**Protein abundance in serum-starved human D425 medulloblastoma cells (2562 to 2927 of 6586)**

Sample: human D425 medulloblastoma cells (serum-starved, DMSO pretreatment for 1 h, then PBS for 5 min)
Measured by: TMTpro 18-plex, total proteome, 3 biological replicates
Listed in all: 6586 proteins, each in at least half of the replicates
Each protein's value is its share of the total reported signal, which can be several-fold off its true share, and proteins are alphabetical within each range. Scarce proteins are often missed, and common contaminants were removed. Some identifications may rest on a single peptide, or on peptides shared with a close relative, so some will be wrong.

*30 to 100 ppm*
AASDHPPT (L-aminoadipate-semialdehyde dehydrogenase-phosphopantetheinyl transferase); AATF (Protein AATF); ABHD11 (sn-1-specific diacylglycerol lipase ABHD11); ABI1 (Abl interactor 1); ACSL1 (Long-chain-fatty-acid--CoA ligase 1); ADD2 (Beta-adducin); ADD3 (Gamma-adducin); ADGRV1 (Adhesion G-protein coupled receptor V1); AFF4 (AF4/FMR2 family member 4); AK6 (Adenylate kinase isoenzyme 6); ALDH4A1 (Delta-1-pyrroline-5-carboxylate dehydrogenase, mitochondrial); ANKFY1 (Rabankyrin-5); AP2B1 (AP-2 complex subunit beta); ARFGAP1 (ADP-ribosylation factor GTPase-activating protein 1); ARHGEF1 (Rho guanine nucleotide exchange factor 1); ARHGEF7 (Rho guanine nucleotide exchange factor 7); ARID4B (AT-rich interactive domain-containing protein 4B); ARL6IP4 (ADP-ribosylation factor-like protein 6-interacting protein 4); ARL8A (ADP-ribosylation factor-like protein 8A); ARPC1B (Actin-related protein 2/3 complex subunit 1B); ASPSCR1 (Tether containing UBX domain for GLUT4).
ATP5MK (ATP synthase F(0) complex subunit k, mitochondrial); ATP6V1G1 (V-type proton ATPase subunit G 1); ATP6V1H (V-type proton ATPase subunit H); BANF1 (Barrier-to-autointegration factor); BLVRA (Biliverdin reductase A); BRD7 (Bromodomain-containing protein 7); BTAF1 (TATA-binding protein-associated factor 172); C1D (Nuclear nucleic acid-binding protein C1D); C2orf49 (Ashwin); CAB39 (Calcium-binding protein 39); CADM3 (Cell adhesion molecule 3); CAP2 (Adenylyl cyclase-associated protein 2); CASC3 (Protein CASC3); CCDC137 (Coiled-coil domain-containing protein 137); CCDC167 (Coiled-coil domain-containing protein 167); CCDC51 (Mitochondrial potassium channel); CCDC59 (Thyroid transcription factor 1-associated protein 26); CCNB1 (G2/mitotic-specific cyclin-B1); CCNK (Cyclin-K); CD2BP2 (CD2 antigen cytoplasmic tail-binding protein 2); CDC16 (Cell division cycle protein 16 homolog).
CDK5RAP1 (Mitochondrial tRNA methylthiotransferase CDK5RAP1); CDR2 (Cerebellar degeneration-related protein 2); CERS4 (Ceramide synthase 4); CETN3 (Centrin-3); CHAF1B (Chromatin assembly factor 1 subunit B); CHD1L (Chromodomain-helicase-DNA-binding protein 1-like); CHEK1 (Serine/threonine-protein kinase Chk1); CHMP3 (Charged multivesicular body protein 3); CHTF18 (Chromosome transmission fidelity protein 18 homolog); CNN2 (Calponin-2); CNPY2 (Protein canopy homolog 2); COBLL1 (Cordon-bleu protein-like 1); COG8 (Conserved oligomeric Golgi complex subunit 8); COMMD3 (COMM domain-containing protein 3); COPS7B (COP9 signalosome complex subunit 7b); COQ9 (Ubiquinone biosynthesis protein COQ9, mitochondrial); CORO1A (Coronin-1A); CPS1 (Carbamoyl-phosphate synthase [ammonia], mitochondrial); CROT (Peroxisomal carnitine O-octanoyltransferase); CRYZL1 (Quinone oxidoreductase-like protein 1); CSK (Tyrosine-protein kinase CSK).
CTDP1 (RNA polymerase II subunit A C-terminal domain phosphatase); CUSTOS (Protein CUSTOS); CUTA (Protein CutA); CWC27 (Spliceosome-associated protein CWC27 homolog); CWF19L2 (CWF19-like protein 2); CXADR (Coxsackievirus and adenovirus receptor); DAAM1 (Disheveled-associated activator of morphogenesis 1); DCK (Deoxycytidine kinase); DDA1 (DET1- and DDB1-associated protein 1); DDAH2 (Putative hydrolase DDAH2); DDT (D-dopachrome decarboxylase); DDX28 (Probable ATP-dependent RNA helicase DDX28); DDX39A (ATP-dependent RNA helicase DDX39A); DERA (Deoxyribose-phosphate aldolase); DFFA (DNA fragmentation factor subunit alpha); DHPS (Deoxyhypusine synthase); DHRS11 (Dehydrogenase/reductase SDR family member 11); DIS3L2 (DIS3-like exonuclease 2); DNAAF10 (Dynein axonemal assembly factor 10); DNAJA3 (DnaJ homolog subfamily A member 3, mitochondrial); DNAJC9 (DnaJ homolog subfamily C member 9).
DPM1 (Dolichol-phosphate mannosyltransferase subunit 1); DPYSL5 (Dihydropyrimidinase-related protein 5); DRAP1 (Dr1-associated corepressor); DSP (Desmoplakin); ECHDC1 (Ethylmalonyl-CoA decarboxylase); EED (Polycomb protein EED); EFL1 (Elongation factor-like GTPase 1); EGFLAM (Pikachurin); EIF2B1 (Translation initiation factor eIF2B subunit alpha); EIF4E2 (Eukaryotic translation initiation factor 4E type 2); ELL (RNA polymerase II elongation factor ELL); ELP4 (Elongator complex protein 4); EP400 (E1A-binding protein p400); ERMP1 (Endoplasmic reticulum metallopeptidase 1); ESYT2 (Extended synaptotagmin-2); FAM120B (Constitutive coactivator of peroxisome proliferator-activated receptor gamma); FAM91A1 (Protein FAM91A1); FBXW9 (F-box/WD repeat-containing protein 9); FECH (Ferrochelatase, mitochondrial); FIP1L1 (Pre-mRNA 3'-end-processing factor FIP1); FKBP2 (Peptidyl-prolyl cis-trans isomerase FKBP2).
FSD1 (Fibronectin type III and SPRY domain-containing protein 1); FSD1L (FSD1-like protein); FXR2 (RNA-binding protein FXR2); GADD45GIP1 (Large ribosomal subunit protein mL64); GATB (Glutamyl-tRNA(Gln) amidotransferase subunit B, mitochondrial); GBP1 (Guanylate-binding protein 1); GFRA1 (GDNF family receptor alpha-1); GGA2 (ADP-ribosylation factor-binding protein GGA2); GINS1 (DNA replication complex GINS protein PSF1); GMFB (Glia maturation factor beta); GOSR1 (Golgi SNAP receptor complex member 1); GPC3 (Glypican-3); GSE1 (Genetic suppressor element 1); GSTK1 (Glutathione S-transferase kappa 1); GTF2A1 (Transcription initiation factor IIA subunit 1); GTF2B (Transcription initiation factor IIB); GTF3C5 (General transcription factor 3C polypeptide 5); HERC2 (E3 ubiquitin-protein ligase HERC2); HIP1R (Huntingtin-interacting protein 1-related protein); HIRA (Protein HIRA); HMGN3 (High mobility group nucleosome-binding domain-containing protein 3).
HPF1 (Histone PARylation factor 1); HSD17B7 (3-keto-steroid reductase/17-beta-hydroxysteroid dehydrogenase 7); HSPA13 (Heat shock 70 kDa protein 13); INA (Alpha-internexin); INCENP (Inner centromere protein); INTS3 (Integrator complex subunit 3); INTS7 (Integrator complex subunit 7); IRF2BP2 (Interferon regulatory factor 2-binding protein 2); ISCU (Iron-sulfur cluster assembly enzyme ISCU); ITPR2 (Inositol 1,4,5-trisphosphate-gated calcium channel ITPR2); ITSN1 (Intersectin-1); ITSN2 (Intersectin-2); JARID2 (Protein Jumonji); KATNA1 (Katanin p60 ATPase-containing subunit A1); KCMF1 (E3 ubiquitin-protein ligase KCMF1); KDM2B (Lysine-specific demethylase 2B); KDSR (3-ketodihydrosphingosine reductase); KIF15 (Kinesin-like protein KIF15); KIF2C (Kinesin-like protein KIF2C); KIF3B (Kinesin-like protein KIF3B); KRT8 (Keratin, type II cytoskeletal 8).
LCMT1 (Leucine carboxyl methyltransferase 1); LEMD3 (Inner nuclear membrane protein Man1); LIN28B (Protein lin-28 homolog B); LLGL1 (Lethal(2) giant larvae protein homolog 1); LLPH (Protein LLP homolog); LMAN2 (Vesicular integral-membrane protein VIP36); LRRC57 (Leucine-rich repeat-containing protein 57); LRRFIP1 (Leucine-rich repeat flightless-interacting protein 1); MAGI1 (Membrane-associated guanylate kinase, WW and PDZ domain-containing protein 1); MAIP1 (m-AAA protease-interacting protein 1, mitochondrial); MAN2B1 (Lysosomal alpha-mannosidase); MAOA (Amine oxidase [flavin-containing] A); MCC (Colorectal mutant cancer protein); MCM3AP (Germinal-center associated nuclear protein); MECP2 (Methyl-CpG-binding protein 2); MED1 (Mediator of RNA polymerase II transcription subunit 1); MED12 (Mediator of RNA polymerase II transcription subunit 12); MFN2 (Mitofusin-2); MGME1 (Mitochondrial genome maintenance exonuclease 1); MIEF1 (Mitochondrial ribosome and complex I assembly factor AltMIEF1); MLEC (Malectin).
MMS19 (MMS19 nucleotide excision repair protein homolog); MOB3A (MOB kinase activator 3A); MRM1 (rRNA methyltransferase 1, mitochondrial); MRM3 (rRNA methyltransferase 3, mitochondrial); MRPL13 (Large ribosomal subunit protein uL13m); MRPL14 (Large ribosomal subunit protein uL14m); MRPL30 (Large ribosomal subunit protein uL30m); MRPL48 (Large ribosomal subunit protein mL48); MRPS11 (Small ribosomal subunit protein uS11m); MRPS35 (Small ribosomal subunit protein mS35); MRPS6 (Small ribosomal subunit protein bS6m); MSRA (Mitochondrial peptide methionine sulfoxide reductase); MSTO1 (Protein misato homolog 1); MTMR6 (Phosphatidylinositol-3,5-bisphosphate 3-phosphatase MTMR6); MVK (Mevalonate kinase); NAA35 (N-alpha-acetyltransferase 35, NatC auxiliary subunit); NCBP3 (Nuclear cap-binding protein subunit 3); NDC1 (Nucleoporin NDC1); NDC80 (Kinetochore protein NDC80 homolog); NDUFAF7 (Protein arginine methyltransferase NDUFAF7, mitochondrial); NECAP2 (Adaptin ear-binding coat-associated protein 2).
NECTIN2 (Nectin-2); NEK9 (Serine/threonine-protein kinase Nek9); NF1 (Neurofibromin); NFYC (Nuclear transcription factor Y subunit gamma); NIF3L1 (NIF3-like protein 1); NOP16 (Nucleolar protein 16); NSRP1 (Nuclear speckle splicing regulatory protein 1); NSUN4 (5-cytosine rRNA methyltransferase NSUN4); NSUN5 (28S rRNA (cytosine-C(5))-methyltransferase); NSUN6 (tRNA (cytosine(72)-C(5))-methyltransferase NSUN6); NT5C2 (Cytosolic purine 5'-nucleotidase); NT5DC1 (5'-nucleotidase domain-containing protein 1); NUP50 (Nuclear pore complex protein Nup50); NUSAP1 (Nucleolar and spindle-associated protein 1); OCRL (Inositol polyphosphate 5-phosphatase OCRL); OSGEP (tRNA N6-adenosine threonylcarbamoyltransferase); OSGEPL1 (tRNA N6-adenosine threonylcarbamoyltransferase, mitochondrial); OXA1L (Mitochondrial inner membrane protein OXA1L); PAK4 (Serine/threonine-protein kinase PAK 4); PAN2 (PAN2-PAN3 deadenylation complex catalytic subunit PAN2); PARD6B (Partitioning defective 6 homolog beta).
PARP4 (Protein mono-ADP-ribosyltransferase PARP4); PCCB (Propionyl-CoA carboxylase beta chain, mitochondrial); PDE6A (Rod cGMP-specific 3',5'-cyclic phosphodiesterase subunit alpha); PHF14 (PHD finger protein 14); PHRF1 (PHD and RING finger domain-containing protein 1); PI4KA (Phosphatidylinositol 4-kinase alpha); PINX1 (PIN2/TERF1-interacting telomerase inhibitor 1); PITPNA (Phosphatidylinositol transfer protein alpha isoform); PLA2G4A (Cytosolic phospholipase A2); PLEKHG4 (Puratrophin-1); PLOD2 (Procollagen-lysine,2-oxoglutarate 5-dioxygenase 2); PLXNB2 (Plexin-B2); PMPCA (Mitochondrial-processing peptidase subunit alpha); PMVK (Phosphomevalonate kinase); PNISR (Arginine/serine-rich protein PNISR); PNO1 (RNA-binding protein PNO1); PNPLA6 (Patatin-like phospholipase domain-containing protein 6); PODXL (Podocalyxin); POLR3D (DNA-directed RNA polymerase III subunit RPC4); POM121C (Nuclear envelope pore membrane protein POM 121C); PPCS (Phosphopantothenate--cysteine ligase).
PPIH (Peptidyl-prolyl cis-trans isomerase H); PPIL4 (Peptidyl-prolyl cis-trans isomerase-like 4); PPP1R8 (Nuclear inhibitor of protein phosphatase 1); PPP2R1B (Serine/threonine-protein phosphatase 2A 65 kDa regulatory subunit A beta isoform); PPT1 (Palmitoyl-protein thioesterase 1); PRIM2 (DNA primase large subunit); PRKAA1 (5'-AMP-activated protein kinase catalytic subunit alpha-1); PRKAG1 (5'-AMP-activated protein kinase subunit gamma-1); PRKCI (Protein kinase C iota type); PRMT3 (Protein arginine N-methyltransferase 3); PRPF38B (Pre-mRNA-splicing factor 38B); PSMB3 (Proteasome subunit beta type-3); PTBP2 (Polypyrimidine tract-binding protein 2); PTGFRN (Prostaglandin F2 receptor negative regulator); PTPMT1 (Phosphatidylglycerophosphatase and protein-tyrosine phosphatase 1); PTPN2 (Tyrosine-protein phosphatase non-receptor type 2); PTRHD1 (Putative peptidyl-tRNA hydrolase PTRHD1); PUDP (Pseudouridine-5'-phosphatase); PUM2 (Pumilio homolog 2); PURA (Transcriptional activator protein Pur-alpha); PURB (Transcriptional regulator protein Pur-beta).
PWWP2A (PWWP domain-containing protein 2A); PYCR3 (Pyrroline-5-carboxylate reductase 3); QPRT (Nicotinate-nucleotide pyrophosphorylase [carboxylating]); RAB18 (Ras-related protein Rab-18); RAB5A (Ras-related protein Rab-5A); RABGAP1 (Rab GTPase-activating protein 1); RABGGTB (Geranylgeranyl transferase type-2 subunit beta); RABL6 (Rab-like protein 6); RAMAC (RNA guanine-N7 methyltransferase activating subunit); RAP2B (Ras-related protein Rap-2b); RASA1 (Ras GTPase-activating protein 1); RBBP5 (Retinoblastoma-binding protein 5); RBM33 (RNA-binding protein 33); RBMX2 (RNA-binding motif protein, X-linked 2); RCOR1 (REST corepressor 1); REL (Proto-oncogene c-Rel); RIOK2 (Serine/threonine-protein kinase RIO2); RMDN3 (Regulator of microtubule dynamics protein 3); RNF13 (E3 ubiquitin-protein ligase RNF13); RPF1 (Ribosome production factor 1); RPL22L1 (Ribosomal protein eL22-like).
RPRD2 (Regulation of nuclear pre-mRNA domain-containing protein 2); RPTOR (Regulatory-associated protein of mTOR); RRM2 (Ribonucleoside-diphosphate reductase subunit M2); RRP7A (Ribosomal RNA-processing protein 7 homolog A); RRS1 (Ribosome biogenesis regulatory protein homolog); RSRC2 (Arginine/serine-rich coiled-coil protein 2); RTCA (RNA 3'-terminal phosphate cyclase); RTN4IP1 (NAD(P)H oxidoreductase RTN4IP1, mitochondrial); SAP30BP (SAP30-binding protein); SASS6 (Spindle assembly abnormal protein 6 homolog); SEC24B (Protein transport protein Sec24B); SEC62 (Translocation protein SEC62); SEL1L (Protein sel-1 homolog 1); SEPHS1 (Selenide, water dikinase 1); SERF2 (Small EDRK-rich factor 2); SETD1A (Histone-lysine N-methyltransferase SETD1A); SETDB1 (Histone-lysine N-methyltransferase SETDB1); SF3A3 (Splicing factor 3A subunit 3); SF3B4 (Splicing factor 3B subunit 4); SGPL1 (Sphingosine-1-phosphate lyase 1); SHPK (Sedoheptulokinase).
SIPA1L3 (Signal-induced proliferation-associated 1-like protein 3); SLC12A6 (Solute carrier family 12 member 6); SLC39A7 (Zinc transporter SLC39A7); SLU7 (Pre-mRNA-splicing factor SLU7); SMAD1 (Mothers against decapentaplegic homolog 1); SMARCD2 (SWI/SNF-related matrix-associated actin-dependent regulator of chromatin subfamily D member 2); SMNDC1 (Survival of motor neuron-related-splicing factor 30); SORT1 (Sortilin); SRBD1 (S1 RNA-binding domain-containing protein 1); SRGAP2 (SLIT-ROBO Rho GTPase-activating protein 2); SSNA1 (Microtubule nucleation factor SSNA1); STAT3 (Signal transducer and activator of transcription 3); STAU2 (Double-stranded RNA-binding protein Staufen homolog 2); STEEP1 (STING ER exit protein); STK33 (Serine/threonine-protein kinase 33); STRN3 (Striatin-3); STUB1 (E3 ubiquitin-protein ligase CHIP); STX5 (Syntaxin-5); SUDS3 (Sin3 histone deacetylase corepressor complex component SDS3); SUZ12 (Polycomb protein SUZ12); SYNGR1 (Synaptogyrin-1).
SYNRG (Synergin gamma); SYT1 (Synaptotagmin-1); TAB1 (TGF-beta-activated kinase 1 and MAP3K7-binding protein 1); TAF4 (Transcription initiation factor TFIID subunit 4); TAX1BP1 (Tax1-binding protein 1); TBC1D24 (TBC1 domain family member 24); TBL1XR1 (F-box-like/WD repeat-containing protein TBL1XR1); TCF3 (Transcription factor E2-alpha); TDRD3 (Tudor domain-containing protein 3); TENT4B (Terminal nucleotidyltransferase 4B); TFB1M (Dimethyladenosine transferase 1, mitochondrial); TGOLN2 (Trans-Golgi network integral membrane protein 2); THOC3 (THO complex subunit 3); THUMPD3 (tRNA (guanine(6)-N(2))-methyltransferase THUMP3); TIA1 (Cytotoxic granule associated RNA binding protein TIA1); TIMM17B (Mitochondrial import inner membrane translocase subunit Tim17-B); TLE3 (Transducin-like enhancer protein 3); TM9SF1 (Transmembrane 9 superfamily member 1); TM9SF2 (Transmembrane 9 superfamily member 2); TMEM70 (Transmembrane protein 70, mitochondrial); TNPO2 (Transportin-2).
TNRC6B (Trinucleotide repeat-containing gene 6B protein); TOX4 (TOX high mobility group box family member 4); TRIM33 (E3 ubiquitin-protein ligase TRIM33); TRMT112 (Multifunctional methyltransferase subunit TRM112-like protein); TSPO (Translocator protein); TUBG1 (Tubulin gamma-1 chain); UACA (Uveal autoantigen with coiled-coil domains and ankyrin repeats); UBE2E1 (Ubiquitin-conjugating enzyme E2 E1); UBE2H (Ubiquitin-conjugating enzyme E2 H); UFM1 (Ubiquitin-fold modifier 1); USP19 (Ubiquitin carboxyl-terminal hydrolase 19); USP48 (Ubiquitin carboxyl-terminal hydrolase 48); USP8 (Ubiquitin carboxyl-terminal hydrolase 8); VAC14 (Protein VAC14 homolog); VAMP2 (Vesicle-associated membrane protein 2); VAMP7 (Vesicle-associated membrane protein 7); VAT1 (Synaptic vesicle membrane protein VAT-1 homolog); VPS16 (Vacuolar protein sorting-associated protein 16 homolog); VPS51 (Vacuolar protein sorting-associated protein 51 homolog); VPS53 (Vacuolar protein sorting-associated protein 53 homolog); VPS72 (Vacuolar protein sorting-associated protein 72 homolog).
WASH2P (WAS protein family homolog 2); WTAP (Pre-mRNA-splicing regulator WTAP); YAP1 (Transcriptional coactivator YAP1); YY1 (Transcriptional repressor protein YY1); ZMYM3 (Zinc finger MYM-type protein 3); ZMYM4 (Zinc finger MYM-type protein 4); ZNF598 (E3 ubiquitin-protein ligase ZNF598); ZNG1C (Zinc-regulated GTPase metalloprotein activator 1C); ZPR1 (Zinc finger protein ZPR1).